# Protein zer-1 homolog (ZER1) in Homo sapiens [Q7Z7L7]

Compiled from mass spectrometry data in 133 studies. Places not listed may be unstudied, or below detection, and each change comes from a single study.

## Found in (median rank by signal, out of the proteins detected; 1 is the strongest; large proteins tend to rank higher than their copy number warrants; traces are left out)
- substantia nigra — rank 720 of 5200 (1 study)
- MO3.13 cells — rank 760 of 1700 (1 study)
- myotubes — rank 1500 of 4800 (1 study)
- MDA-MB-231-LM2 cells — rank 1800 of 5600 (1 study)
- CA1 region of hippocampus — rank 2100 of 5300 (1 study)
- skeletal muscle — rank 2000 of 4900 (2 studies, 1300 to 2800)
- hippocampus — rank 2200 of 5300 (1 study)
- SK-BR-3 cells — rank 2300 of 5600 (1 study)
- germinal vesicle oocytes — rank 2400 of 6000 (1 study)
- white matter — rank 2800 of 6900 (1 study)
- olfactory bulb — rank 1900 of 2700 (1 study)
- cerebellum — rank 2300 of 3800 (1 study)
- cerebral cortex — rank 2800 of 5500 (1 study)
- monocyte-derived mature dendritic cells — rank 2500 of 3900 (1 study)
- gastric cancer cell lines — rank 3600 of 7500 (1 study)
- mature monocyte-derived dendritic cells — rank 2600 of 3800 (1 study)
- cultured breast cell line — rank 3500 of 6900 (1 study)
- LNCaP AI cells — rank 3500 of 6700 (1 study)
- brain — rank 3000 of 5100 (3 studies, 1700 to 4300)
- A549 cells — rank 3800 of 7800 (2 studies, 1600 to 5900)
- frontal cortex — rank 2900 of 4100 (3 studies, 2200 to 3200)
- Jurkat cells — rank 3900 of 7700 (3 studies, 3500 to 6200)
- MRC-5 cells — rank 3400 of 5900 (1 study)
- temporal cortex — rank 3300 of 5300 (1 study)
- perirhinal cortex — rank 3200 of 4900 (1 study)
- left ventricle — rank 3700 of 6200 (3 studies, 3300 to 3900)
- MRC-5 cells (Homo sapiens with Simian adenovirus Y25 with Severe acute respiratory syndrome coronavirus 2) — rank 3600 of 5900 (1 study)
- left atrium — rank 3400 of 5300 (1 study)
- heart left ventricle — rank 3900 of 6800 (2 studies, 3800 to 3900)
- dentate gyrus — rank 3300 of 4900 (1 study)
- MCF7 cells — rank 3900 of 6600 (5 studies, 1400 to 6200)
- OVCAR-8 cells — rank 3900 of 6600 (1 study)
- BT-474 cells — rank 3800 of 6100 (3 studies, 970 to 4500)
- testis — rank 3700 of 5700 (1 study)
- urothelial cells — rank 4300 of 7500 (1 study)
- Huh7 cells — rank 4600 of 8500 (2 studies, 2300 to 6800)
- HMC3 cells — rank 4500 of 8200 (1 study)
- MDA-MB-468 cells — rank 4500 of 8200 (2 studies, 2100 to 6900)
- medulloblastoma — rank 4500 of 8200 (1 study)
- HFFF-TERT fibroblasts — rank 3800 of 5700 (1 study)
- medulloblastoma tumor — rank 4600 of 8300 (1 study)
- organotypic epidermis — rank 4100 of 6700 (1 study)
- myocardium — rank 3900 of 6000 (1 study)
- urothelial cells (Homo sapiens with BK polyomavirus) — rank 4400 of 7500 (1 study)
- OCI-Ly1 cells — rank 4500 of 7900 (1 study)
- melanoma cells — rank 4400 of 7400 (1 study)
- induced neurons — rank 4600 of 8000 (2 studies, 3500 to 5600)
- mesangial cells — rank 4300 of 6800 (1 study)
- renal proximal tubular epithelial cells — rank 4500 of 7500 (1 study)
- HCT116 cells — rank 4300 of 6700 (3 studies, 2300 to 4400)
- renal proximal tubular epithelial cells (Homo sapiens with BK polyomavirus) — rank 4500 of 7500 (1 study)
- H460 cells — rank 4200 of 6500 (1 study)
- HFFF-TERT fibroblasts (Homo sapiens with human cytomegalovirus) — rank 4500 of 7300 (1 study)
- GAMG cells — rank 4300 of 6600 (1 study)
- prefrontal cortex — rank 4900 of 8500 (1 study)
- HEK293T cells — rank 4800 of 8000 (6 studies, 1100 to 5800)
- A-498 cells — rank 4600 of 7400 (1 study)
- mammary xenograft tumor (Homo sapiens with Mus musculus) — rank 4900 of 8100 (1 study)
- RC-K8 cells — rank 4800 of 7800 (1 study)
- skin organoid epidermis — rank 4600 of 7100 (1 study)
- prostate cancer organoids — rank 4700 of 7100 (1 study)
- SH-SY5Y cells — rank 5400 of 9400 (3 studies, 5300 to 5900)
- cardiac organoids — rank 4600 of 6600 (1 study)
- D283 Med cells — rank 5500 of 9600 (1 study)
- foreskin fibroblasts — rank 4800 of 7200 (1 study)
- RKO cells — rank 4800 of 7000 (5 studies, 3300 to 4800)
- SW480 cells — rank 5300 of 8800 (2 studies, 4700 to 6000)
- SaOS-2 cells — rank 4800 of 7000 (1 study)
- MDA-MB-231 cells — rank 5600 of 9300 (3 studies, 2100 to 6300)
- DLD-1 cells — rank 5600 of 9300 (2 studies)
- iPSC-derived dopaminergic neurons — rank 5500 of 8800 (1 study)
- Flp-In 293 cells — rank 5200 of 7700 (1 study)
- HEK293 cells — rank 5700 of 9000 (5 studies, 5200 to 7300)
- lentoid bodies — rank 5600 of 8700 (1 study)
- MCF7 and T47D cells — rank 5200 of 7400 (1 study)
- U2OS cells — rank 5600 of 8300 (2 studies, 4400 to 6900)
- PANC-1 cells — rank 5800 of 8600 (1 study)
- MM.1S cells — rank 5800 of 8300 (1 study)
- prostate cancer cells — rank 6700 of 9600 (1 study)
- iPSC-derived cardiomyocytes — rank 7300 of 11000 (1 study)

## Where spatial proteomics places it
- cytosol, including cytoskeleton — HCC827 cells, NCI-H322 cells
- cytosol — CFBE41o- cells

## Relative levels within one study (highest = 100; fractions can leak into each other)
- T47D cells 100, HCC1419 cells 80, MCF7 cells 79, BT-20 cells 72, down to SUM149PT cells 50

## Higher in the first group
- TGS1 knockdown vs control shRNA — human acute myeloid leukaemia cells — 1.6× (n=3)
- cortical organoids (IDMA medium) vs undifferentiated iPSCs — 10-week cortical organoids differentiated from human induced pluripotent stem cells vs human induced pluripotent stem cells (UCLiOO017-A-1 line) — quantified only in IDMA organoid (n=3)
- covalent PIN1 inhibitor CL71 vs DMSO — cultured human cells — 1.3× (n=2)
- 5 µM FRB56 vs untreated — patient-derived GNS166 glioma stem cells cultured as adherent neural stem cell cultures — 1.7× (n=4)
- MLN4924 (2 µM, 24 h) vs DMSO — human HEK293T cells — 3× (n=3)
- chronic heat stress 39 °C for 1 day vs 37 °C, wild type — human HEK293T cells — 2.1× (n=3)
- MG132 vs DMSO in complete medium — human HEK293T cells — 2.4× (n=4)
- MLN4924 vs DMSO in complete medium — human HEK293T cells — 4× (n=4)
- MG132 (from 2 h after infection) vs no MG132, in vaccinia virus infection at 12 h — human HFFF-TERT fibroblasts — 1.5× (n=3)
- day 2 vs day 0 of neuronal differentiation — H9 human embryonic stem cells differentiating into induced neurons by NGN2 induction — 1.4× (n=2)
- day 10 vs day 0 of neuronal differentiation — H9 human embryonic stem cells differentiating into induced neurons by NGN2 induction — 1.4× (n=2)
- day 7 of neuronal induction vs undifferentiated iPSCs — human iPSC-derived cells carrying doxycycline-inducible NGN2, cultured feeder-free — 2× (n=3)
- day 14 of neuronal induction vs undifferentiated iPSCs — human iPSC-derived cells carrying doxycycline-inducible NGN2, cultured feeder-free — 2.1× (n=3)
- day 10 of neuronal differentiation vs undifferentiated iPSCs — human KOLF2.1J iPSCs differentiated into neurons in culture — 2.7× (n=5)
- day 14 of neuronal differentiation vs undifferentiated iPSCs — human KOLF2.1J iPSCs differentiated into neurons in culture — 2.2× (n=5)
- day 21 of neuronal differentiation vs undifferentiated iPSCs — human KOLF2.1J iPSCs differentiated into neurons in culture — 3.5× (n=5)
- differentiation day 4 (96 h) vs proliferating myoblasts (day -1) — immortalized human KM155C25 skeletal muscle satellite cells — 1.5× (n=3)
- long-term estrogen-deprived (LTED) cells in their own estrogen-free medium vs parental cells in normal medium — human MCF7 breast cancer cells — 1.5× (n=3)
- long-term estrogen deprivation vs parental regular medium — human MCF7 breast cancer cells — 1.7× (n=3)
- palbociclib (24 h) vs DMSO — human MM.1S multiple myeloma cells — 1.4× (n=2)
- YKL-06-102 (24 h) vs DMSO — human MM.1S multiple myeloma cells — 1.4× (n=2)
- ALKAL2 with lorlatinib vs ALKAL2 alone, 24 h — human NB1 neuroblastoma cells — 1.4× (n=2)
- day 3 vs day 0 of neuronal induction, 2D culture — human ReNcell neural stem cells differentiated into neurons — 1.4× (n=2)
- day 8 vs day 0 of neuronal induction, 2D culture — human ReNcell neural stem cells differentiated into neurons — 1.8× (n=2)
- day 18 vs day 0 of neuronal induction, 2D culture — human ReNcell neural stem cells differentiated into neurons — 1.5× (n=2)
- CTCF degradation by IAA (24 h) vs untreated — human SEM B-cell acute lymphoblastic leukemia cells carrying an auxin-inducible degron on CTCF — 1.4× (n=3)
- tRNALeu(TAA) transfection vs no tRNA, both with 100 nM camptothecin — human TOV-112D ovarian cancer cells treated with transfection reagent — 1.7× (n=3)
- 2% DMSO vs N2B27 medium without DMSO — human naive pluripotent stem cells differentiated in 2D culture toward trophectoderm — 2.1×
- reconditioning with whole blood vs decellularized — tissue-engineered human veins — 1.4× (n=15)

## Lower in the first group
- influenza A virus infection (18 h) vs mock — human A549 cells — 2.1× (n=3)
- SARS-CoV-2 infection (24 h) vs mock — human Caco-2 cells — 1.4× (n=3)
- BRG1 knockout after 8 months vs early time point — human HCT116 colorectal cancer cells — 1.5× (n=2)
- CB039 (24 h) vs DMSO — human HCT-116 colon cancer cells — 1.6× (n=4)
- BI03058451 (1 µM, 24 h) vs DMSO — human HEK293 cells — 1.9× (n=3)
- cycloheximide (100 µg/ml, 24 h) vs DMSO — human HEK293 cells — 2.1× (n=3)
- CC-885 (1 µM, 24 h) vs DMSO — human HEK293 cells — 1.8× (n=3)
- hypoxia (1% O2, 1 week) vs normoxia (21% O2) — human HEK293 wild-type cells — 1.9× (n=3)
- doxycycline-induced AFG3L2 E408Q vs uninduced (DMSO) — human HEK cells with inducible His-tagged AFG3L2 — 1.6× (n=5)
- vaccinia virus 8 h vs 18 h mock — human HFFF-TERT fibroblasts — 1.7× (n=3)
- vaccinia virus 12 h vs 18 h mock — human HFFF-TERT fibroblasts — 2.2× (n=3)
- vaccinia virus 18 h vs 18 h mock — human HFFF-TERT fibroblasts — 2.8× (n=3)
- MVA infection (8 h) vs mock-infected — human HFFF-TERT telomerase-immortalised foreskin fibroblasts — 2× (n=2)
- MVA infection (12 h) vs mock-infected — human HFFF-TERT telomerase-immortalised foreskin fibroblasts — 2.8× (n=2)
- MVA infection (18 h) vs mock-infected — human HFFF-TERT telomerase-immortalised foreskin fibroblasts — 3.7× (n=2)
- MVA infection with cytosine arabinoside (18 h) vs mock-infected — human HFFF-TERT telomerase-immortalised foreskin fibroblasts — 3.9× (n=2)
- NCGC-6782 (1 µM, 24 h) vs DMSO — human HT-1080 cells — 3× (n=4)
- H1N1 (MOI 5, 5 days) vs mock infection — human iPSC-derived (KOLF2.1J) neurons differentiated for 21 days — 1.7× (n=3)
- HSV-1 (MOI 0.1, 5 days) vs mock infection — human iPSC-derived (KOLF2.1J) neurons differentiated for 21 days — 1.8× (n=3)
- HSV-1 (MOI 1, 5 days) vs mock infection — human iPSC-derived (KOLF2.1J) neurons differentiated for 21 days — 2× (n=3)
- day 11 of differentiation vs day 0 iPSCs — human Ff-I01 iPSCs differentiated into hepatocyte-like cells in 2D culture — 1.9× (n=3)
- day 13 of differentiation vs day 0 iPSCs — human Ff-I01 iPSCs differentiated into hepatocyte-like cells in 2D culture — 2.1× (n=3)
- 100 nM CG-428 (2 h) vs DMSO — human KM-12 colorectal cancer cells — 2× (n=3)
- LNCaP prostate cancer cells vs benign RWPE-1 cells, both in MEM — human LNCaP prostate cancer cells vs human RWPE-1 benign prostate epithelial cells — 1.7× (n=3)
- compound T (48 h) vs DMSO — human LNCaP cells — 3× (n=3)
- PROTAC 5a1 plus PROTAC 43 pretreatment vs DMSO pretreatment, both followed by a1dj (10 nM, 2 h) — human MV4-11 leukemia cells — 1.8× (n=4)
- PRLX-93936 (500 nM, 10 h) vs DMSO — human PANC-1 pancreatic cancer cells — 1.6× (n=3)
- compound T (48 h) vs DMSO — human PC3 cells — 1.8× (n=3)
- MVA infection (12 h) vs mock-infected (12 h) — PMA-differentiated human THP-1 macrophages — 2.1× (n=2)
- MVA infection with cytosine arabinoside (12 h) vs mock-infected (12 h) — PMA-differentiated human THP-1 macrophages — 2.1× (n=2)
- heat-inactivated MVA (12 h) vs mock-infected (12 h) — PMA-differentiated human THP-1 macrophages — 1.4× (n=2)
- temozolomide for 21 days vs untreated — human U251 glioblastoma cells under continuous temozolomide treatment — 1.8× (n=5)

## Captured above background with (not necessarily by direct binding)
- ubiquitin pull-down vs empty beads — Strep-Tactin pull-downs from human HEK293T cell lysate — 120× (n=3)
- FLAG-STREP-Elongin-C/MYC-Elongin-B pull-down vs FLAG-STREP empty vector pull-down — anti-FLAG/STREP affinity purifications from human HEK293T cells — quantified only in Elongin-C bait (n=3)
- galectin-9 IP vs isotype IgG IP — anti-galectin-9 immunoprecipitates from human monocyte-derived dendritic cells vs anti-IgG isotype control immunoprecipitates from human monocyte-derived dendritic cells — quantified only in Gal9 IP (n=3)